# marcksl1a MARCKS-related protein 1-A, Danio rerio [Q6PD99]

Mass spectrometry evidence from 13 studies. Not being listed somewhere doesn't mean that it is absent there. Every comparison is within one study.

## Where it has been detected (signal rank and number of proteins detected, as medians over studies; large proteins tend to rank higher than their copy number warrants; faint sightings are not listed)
  brain | #42 of 800 (1 study)
  larva | #340 of 1300 (3 studies, 310 to 2300)
  telencephalon | #200 of 420 (2 studies, 23 to 380)
  endothelial cells | #500 of 2000 (1 study)
  tectum and habenula | #370 of 720 (1 study)
  embryo | #1200 of 7700 (1 study)
  retina | #540 of 1300 (1 study)
  PAC2 cells | #1400 of 6400 (1 study)
  eye | #1100 of 2700 (1 study)
  ventricle | #2200 of 5000 (1 study)
  atrium | #2300 of 5300 (1 study)
  larval trunk | #3400 of 5700 (1 study)